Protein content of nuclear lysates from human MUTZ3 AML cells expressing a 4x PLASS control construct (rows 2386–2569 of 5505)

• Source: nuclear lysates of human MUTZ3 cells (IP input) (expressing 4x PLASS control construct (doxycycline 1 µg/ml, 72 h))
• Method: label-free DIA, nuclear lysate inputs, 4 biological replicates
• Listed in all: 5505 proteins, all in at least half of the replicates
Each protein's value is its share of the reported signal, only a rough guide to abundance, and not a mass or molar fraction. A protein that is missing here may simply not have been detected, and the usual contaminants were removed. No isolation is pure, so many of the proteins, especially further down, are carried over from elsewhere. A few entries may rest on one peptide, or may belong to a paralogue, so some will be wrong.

rank	symbol	protein_name	amount (ppm)	found_in	usual_location
2386	NUP58	Nucleoporin p58/p45	41	4/4	nucleus and nuclear pore complex
2387	GFM1	Elongation factor G, mitochondrial	41	4/4	mitochondrion
2388	MRPL23	Large ribosomal subunit protein uL23m	41	4/4	mitochondrion
2389	IPO5	Importin-5	41	4/4	cytoplasm and nucleus
2390	H3-7	Histone H3-7	41	4/4	nucleus and chromosome
2391	PCBD2	Pterin-4-alpha-carbinolamine dehydratase 2	41	4/4	
2392	AGAP2	Arf-GAP with GTPase, ANK repeat and PH domain-containing protein 2	41	4/4	cytoplasm and nucleus
2393	TSG101	Tumor susceptibility gene 101 protein	41	4/4	cytoplasm and early endosome membrane
2394	G6PD	Glucose-6-phosphate 1-dehydrogenase	41	4/4	cytoplasm and cytosol
2395	PSME3	Proteasome activator complex subunit 3	41	4/4	nucleus and cytoplasm
2396	DHX33	ATP-dependent RNA helicase DHX33	41	4/4	nucleus and nucleolus
2397	PIGS	GPI-anchor transamidase component PIGS	41	4/4	endoplasmic reticulum
2398	IMPDH1	Inosine-5'-monophosphate dehydrogenase 1	41	4/4	cytoplasm and nucleus
2399	RASGRP4	RAS guanyl-releasing protein 4	41	4/4	cytoplasm and cell membrane
2400	PAPOLA	Poly(A) polymerase alpha	41	4/4	cytoplasm and nucleus
2401	PRDX6	Peroxiredoxin-6	41	4/4	cytoplasm and lysosome
2402	CHD7	Chromodomain-helicase-DNA-binding protein 7	41	4/4	nucleus and nucleolus
2403	TMEM160	Transmembrane protein 160	41	4/4	mitochondrion
2404	TFPT	TCF3 fusion partner	41	4/4	nucleus
2405	HEXB	Beta-hexosaminidase subunit beta	40	4/4	lysosome and cytoplasmic vesicle
2406	TRMT112	Multifunctional methyltransferase subunit TRM112-like protein	40	4/4	nucleus and nucleoplasm
2407	TMCO1	Calcium load-activated calcium channel	40	4/4	endoplasmic reticulum and Golgi
2408	PLCB4	1-phosphatidylinositol 4,5-bisphosphate phosphodiesterase beta-4	40	4/4	cell membrane
2409	RNH1	Ribonuclease inhibitor	40	4/4	cytoplasm and nucleus
2410	KNOP1	Lysine-rich nucleolar protein 1	40	4/4	nucleus and nucleolus
2411	PUM1	Pumilio homolog 1	40	4/4	cytoplasm and p-body
2412	KGD4	Alpha-ketoglutarate dehydrogenase component 4	40	4/4	mitochondrion
2413	HEATR1	HEAT repeat-containing protein 1	40	4/4	nucleus and nucleolus
2414	CXXC5	CXXC-type zinc finger protein 5	40	4/4	nucleus and cytoplasm
2415	PPA2	Inorganic pyrophosphatase 2, mitochondrial	40	4/4	mitochondrion
2416	HDAC6	Protein deacetylase HDAC6	40	4/4	cytoplasm and cytoskeleton
2417	MSI2	RNA-binding protein Musashi homolog 2	40	4/4	cytoplasm
2418	ABCF3	ATP-binding cassette sub-family F member 3	40	4/4	
2419	MT-ND4	NADH-ubiquinone oxidoreductase chain 4	40	4/4	mitochondrion
2420	KIFBP	KIF-binding protein	40	4/4	cytoplasm and cytoskeleton
2421	SUGT1	Protein SGT1 homolog	40	4/4	cytoplasm and nucleus
2422	NECTIN2	Nectin-2	40	4/4	cell membrane
2423	EXOC2	Exocyst complex component 2	40	4/4	midbody and midbody ring
2424	ZZ0001	PLDLS_inhibitor	40	3/4	
2425	TADA2B	Transcriptional adapter 2-beta	40	4/4	nucleus
2426	MPC2	Mitochondrial pyruvate carrier 2	40	4/4	mitochondrion
2427	CDC26	Anaphase-promoting complex subunit CDC26	40	4/4	nucleus
2428	TRIOBP	TRIO and F-actin-binding protein	40	4/4	nucleus and cytoplasm
2429	ZBED1	E3 SUMO-protein ligase ZBED1	39	4/4	nucleus and pml body
2430	HYPK	Huntingtin-interacting protein K	39	4/4	nucleus and cytoplasm
2431	IRF9	Interferon regulatory factor 9	39	4/4	cytoplasm and nucleus
2432	NEPRO	Nucleolus and neural progenitor protein	39	4/4	nucleus and nucleolus
2433	CDC37	Hsp90 co-chaperone Cdc37	39	4/4	cytoplasm
2434	XPA	DNA repair protein complementing XP-A cells	39	4/4	nucleus
2435	SURF6	Surfeit locus protein 6	39	4/4	nucleus and nucleoplasm
2436	PHF2	Lysine-specific demethylase PHF2	39	4/4	nucleus and nucleolus
2437	MGMT	Methylated-DNA--protein-cysteine methyltransferase	39	4/4	nucleus
2438	BACC1	BPTF-associated chromatin complex component 1	39	4/4	nucleus
2439	MED13L	Mediator of RNA polymerase II transcription subunit 13-like	39	4/4	nucleus
2440	MT-CO1	Cytochrome c oxidase subunit 1	39	4/4	mitochondrion
2441	DSTN	Destrin	39	4/4	
2442	DNAJC11	DnaJ homolog subfamily C member 11	39	4/4	mitochondrion
2443	RAB9B	Ras-related protein Rab-9B	39	4/4	cell membrane and cytoplasmic vesicle
2444	ECHS1	Enoyl-CoA hydratase, mitochondrial	39	4/4	mitochondrion
2445	EPC2	Enhancer of polycomb homolog 2	39	4/4	nucleus
2446	PDCD6IP	Programmed cell death 6-interacting protein	39	4/4	cytoplasm and cytosol
2447	RSL24D1	Probable ribosome biogenesis protein RLP24	39	4/4	nucleus and nucleolus
2448	CALU	Calumenin	39	4/4	endoplasmic reticulum and Golgi
2449	ATP6V1A	V-type proton ATPase catalytic subunit A	39	4/4	cytoplasm and cytosol
2450	MAK16	Protein MAK16 homolog	39	4/4	nucleus and nucleolus
2451	IGF2BP2	Insulin-like growth factor 2 mRNA-binding protein 2	39	4/4	nucleus and cytoplasm
2452	SYNE3	Nesprin-3	39	4/4	nucleus and rough endoplasmic reticulum
2453	DNAJC7	DnaJ homolog subfamily C member 7	39	4/4	cytoplasm and nucleus
2454	CAMK2G	Calcium/calmodulin-dependent protein kinase type II subunit gamma	39	4/4	sarcoplasmic reticulum membrane
2455	ATXN2L	Ataxin-2-like protein	39	4/4	membrane and cytoplasm
2456	LRRC47	Leucine-rich repeat-containing protein 47	39	4/4	
2457	STEEP1	STING ER exit protein	39	4/4	cytoplasm and endoplasmic reticulum
2458	ATP1B3	Sodium/potassium-transporting ATPase subunit beta-3	39	4/4	apical cell membrane and basolateral cell membrane
2459	ZCCHC8	Zinc finger CCHC domain-containing protein 8	39	4/4	nucleus and nucleoplasm
2460	NKRF	Isoform of O15226, NF-kappa-B-repressing factor	38	4/4	
2461	VPS11	Vacuolar protein sorting-associated protein 11 homolog	38	4/4	endosome and late endosome membrane
2462	BAIAP2	BAR/IMD domain-containing adapter protein 2	38	4/4	cytoplasm and membrane
2463	ATF2	Cyclic AMP-dependent transcription factor ATF-2	38	4/4	nucleus and cytoplasm
2464	CHD6	Chromodomain-helicase-DNA-binding protein 6	38	4/4	nucleus and nucleoplasm
2465	CLASRP	CLK4-associating serine/arginine rich protein	38	4/4	nucleus
2466	TOPBP1	DNA topoisomerase 2-binding protein 1	38	4/4	nucleus and chromosome
2467	STK38L	Serine/threonine-protein kinase 38-like	38	4/4	cytoplasm and cytoskeleton
2468	WDR12	Ribosome biogenesis protein WDR12	38	4/4	nucleus and nucleolus
2469	PSMC1	26S proteasome regulatory subunit 4	38	4/4	cytoplasm and nucleus
2470	ATP6V1B2	V-type proton ATPase subunit B, brain isoform	38	4/4	apical cell membrane and melanosome
2471	GPSM3	G-protein-signaling modulator 3	38	4/4	cytoplasm
2472	SHANK3	SH3 and multiple ankyrin repeat domains protein 3	38	4/4	cytoplasm and postsynaptic density
2473	FAF2	FAS-associated factor 2	38	4/4	cytoplasm and lipid droplet
2474	NAA20	N-alpha-acetyltransferase 20	38	4/4	cytoplasm and nucleus
2475	SETD2	Histone-lysine N-methyltransferase SETD2	38	4/4	nucleus and chromosome
2476	MAP1LC3B2/MAP1LC3B	Microtubule-associated protein 1 light chain 3 beta 2	38	4/4	cytoplasmic vesicle and autophagosome membrane
2477	NOL6	Nucleolar protein 6	38	4/4	nucleus and nucleolus
2478	ZBTB14	Zinc finger and BTB domain-containing protein 14	38	4/4	nucleus
2479	UBE2K	Ubiquitin-conjugating enzyme E2 K	38	4/4	cytoplasm
2480	DOK2	Docking protein 2	38	4/4	
2481	TUBGCP2	Gamma-tubulin complex component 2	38	4/4	cytoplasm and cytoskeleton
2482	MBOAT7	Membrane-bound acylglycerophosphatidylinositol O-acyltransferase MBOAT7	38	4/4	endoplasmic reticulum
2483	PLEKHA5	Pleckstrin homology domain-containing family A member 5	38	4/4	cytoplasm
2484	POP7	Ribonuclease P protein subunit p20	38	4/4	nucleus and nucleolus
2485	COPS6	COP9 signalosome complex subunit 6	38	4/4	nucleus and cytoplasm
2486	ABRAXAS1	BRCA1-A complex subunit Abraxas 1	38	4/4	nucleus
2487	CDK2AP1	Cyclin-dependent kinase 2-associated protein 1	38	4/4	nucleus and chromosome
2488	WRAP53	Telomerase Cajal body protein 1	38	4/4	nucleus and cajal body
2489	SCYL1	N-terminal kinase-like protein	37	4/4	cytoplasm and cytoskeleton
2490	GLIPR2	Golgi-associated plant pathogenesis-related protein 1	37	4/4	Golgi
2491	AP1M1	AP-1 complex subunit mu-1	37	4/4	Golgi and cytoplasmic vesicle
2492	NLRX1	NLR family member X1	37	4/4	mitochondrion
2493	SAMHD1	Deoxynucleoside triphosphate triphosphohydrolase SAMHD1	37	4/4	nucleus and chromosome
2494	GABPB1	GA-binding protein subunit beta-1	37	4/4	nucleus
2495	PSMA4	Proteasome subunit alpha type-4	37	4/4	cytoplasm and nucleus
2496	ERBIN	Erbin	37	4/4	cell junction and hemidesmosome
2497	CHMP6	Charged multivesicular body protein 6	37	4/4	endomembrane system and endosome membrane
2498	EMC1	ER membrane protein complex subunit 1	37	4/4	endoplasmic reticulum
2499	MAP2K7	Dual specificity mitogen-activated protein kinase kinase 7	37	4/4	nucleus and cytoplasm
2500	SLC1A5	Neutral amino acid transporter B(0)	37	4/4	cell membrane and melanosome
2501	ARHGAP35	Rho GTPase-activating protein 35	37	4/4	cytoplasm and cytoskeleton
2502	FADS2	Acyl-CoA 6-desaturase	37	4/4	endoplasmic reticulum
2503	VASH1	Tubulinyl-Tyr carboxypeptidase 1	37	4/4	cytoplasm and secreted
2504	PIGT	GPI-anchor transamidase component PIGT	37	4/4	endoplasmic reticulum
2505	DDX60	Probable ATP-dependent RNA helicase DDX60	37	4/4	cytoplasm
2506	NME1	Nucleoside diphosphate kinase A	37	4/4	cytoplasm and nucleus
2507	NES	Nestin	37	4/4	
2508	PDK1	[Pyruvate dehydrogenase (acetyl-transferring)] kinase isozyme 1, mitochondrial	37	4/4	mitochondrion
2509	FH	Fumarate hydratase, mitochondrial	37	4/4	mitochondrion and cytoplasm
2510	KLF16	Krueppel-like factor 16	37	4/4	nucleus
2511	CCDC90B	Coiled-coil domain-containing protein 90B, mitochondrial	37	4/4	mitochondrion
2512	TP53I11	Tumor protein p53-inducible protein 11	37	4/4	membrane
2513	PNKD	Probable thioesterase PNKD	37	4/4	cell membrane and mitochondrion
2514	NUP85	Nuclear pore complex protein Nup85	37	4/4	nucleus and nuclear pore complex
2515	NCAPH2	Condensin-2 complex subunit H2	37	4/4	nucleus and chromosome
2516	PYM1	Partner of Y14 and mago	37	4/4	cytoplasm and nucleus
2517	SDF2L1	Stromal cell-derived factor 2-like protein 1	37	4/4	endoplasmic reticulum
2518	MSL2	E3 ubiquitin-protein ligase MSL2	37	4/4	nucleus and chromosome
2519	RTF1	RNA polymerase-associated protein RTF1 homolog	37	4/4	nucleus and nucleoplasm
2520	PTMS	Parathymosin	37	4/4	
2521	GALNT7	N-acetylgalactosaminyltransferase 7	37	4/4	Golgi
2522	ERCC4	DNA repair endonuclease XPF	37	4/4	nucleus and chromosome
2523	BCKDHA	2-oxoisovalerate dehydrogenase subunit alpha, mitochondrial	36	4/4	mitochondrion
2524	LYL1	Protein lyl-1	36	4/4	nucleus
2525	ANAPC10	Anaphase-promoting complex subunit 10	36	4/4	
2526	PARS2	Probable proline--tRNA ligase, mitochondrial	36	4/4	mitochondrion
2527	FHL3	Four and a half LIM domains protein 3	36	4/4	nucleus and cytoplasm
2528	TXNDC5	Thioredoxin domain-containing protein 5	36	4/4	endoplasmic reticulum
2529	TIMM21	Mitochondrial import inner membrane translocase subunit Tim21	36	4/4	mitochondrion
2530	COPS3	COP9 signalosome complex subunit 3	36	4/4	cytoplasm and nucleus
2531	RASGRP2	RAS guanyl-releasing protein 2	36	4/4	cytoplasm and cytosol
2532	NOP16	Nucleolar protein 16	36	4/4	nucleus and nucleolus
2533	CEPT1	Choline/ethanolaminephosphotransferase 1	36	4/4	endoplasmic reticulum and nucleus
2534	NOM1	Nucleolar MIF4G domain-containing protein 1	36	4/4	nucleus and nucleolus
2535	SRCAP	Helicase SRCAP	36	4/4	nucleus
2536	PCYT1A	Choline-phosphate cytidylyltransferase A	36	4/4	cytoplasm and cytosol
2537	ZNF131	Zinc finger protein 131	36	4/4	nucleus
2538	ARID4A	AT-rich interactive domain-containing protein 4A	36	4/4	nucleus
2539	POLR2D	DNA-directed RNA polymerase II subunit RPB4	36	4/4	nucleus
2540	RIN3	Ras and Rab interactor 3	36	4/4	cytoplasm and cytoplasmic vesicle
2541	DIAPH1	Protein diaphanous homolog 1	36	4/4	cell membrane and cell projection
2542	LSM12	Protein LSM12	36	4/4	cytoplasm
2543	MPHOSPH8	M-phase phosphoprotein 8	36	4/4	nucleus and chromosome
2544	PCCB	Propionyl-CoA carboxylase beta chain, mitochondrial	36	4/4	mitochondrion
2545	LAP3	Cytosol aminopeptidase	36	4/4	cytoplasm
2546	CBR4	3-oxoacyl-[acyl-carrier-protein] reductase	36	4/4	mitochondrion
2547	TSN	Translin	36	4/4	cytoplasm and nucleus
2548	PRPH2	Peripherin-2	36	3/4	membrane and cell projection
2549	PRKCSH	Glucosidase 2 subunit beta	36	4/4	endoplasmic reticulum
2550	HMG20B	SWI/SNF-related matrix-associated actin-dependent regulator of chromatin subfamily E member 1-related	36	4/4	nucleus and chromosome
2551	MAP3K5	Mitogen-activated protein kinase kinase kinase 5	36	4/4	cytoplasm and endoplasmic reticulum
2552	UPF3B	Regulator of nonsense transcripts 3B	36	4/4	nucleus and cytoplasm
2553	CPT2	Carnitine O-palmitoyltransferase 2, mitochondrial	35	4/4	mitochondrion
2554	CHCHD7	Coiled-coil-helix-coiled-coil-helix domain-containing protein 7	35	4/4	mitochondrion
2555	ARHGAP18	Rho GTPase-activating protein 18	35	3/4	cytoplasm
2556	FBXL18	F-box/LRR-repeat protein 18	35	4/4	
2557	MRPS9	Small ribosomal subunit protein uS9m	35	4/4	mitochondrion
2558	FOXJ3	Forkhead box protein J3	35	4/4	nucleus
2559	MAVS	Mitochondrial antiviral-signaling protein	35	4/4	mitochondrion and peroxisome
2560	STXBP2	Syntaxin-binding protein 2	35	4/4	
2561	MKKS	Alternative protein MKKS	35	4/4	
2562	ORC1	Origin recognition complex subunit 1	35	4/4	nucleus
2563	PSME2	Proteasome activator complex subunit 2	35	4/4	
2564	PSMC4	26S proteasome regulatory subunit 6B	35	4/4	cytoplasm and nucleus
2565	DBNL	Drebrin-like protein	35	4/4	cytoplasm and cytoskeleton
2566	ACSF3	Malonate--CoA ligase ACSF3, mitochondrial	35	4/4	mitochondrion
2567	KHDC4	KH homology domain-containing protein 4	35	4/4	nucleus and cytoplasm
2568	PRPF18	Pre-mRNA-splicing factor 18	35	4/4	nucleus
2569	WHR1	Winged helix repair factor 1	35	4/4	nucleus and cytoplasm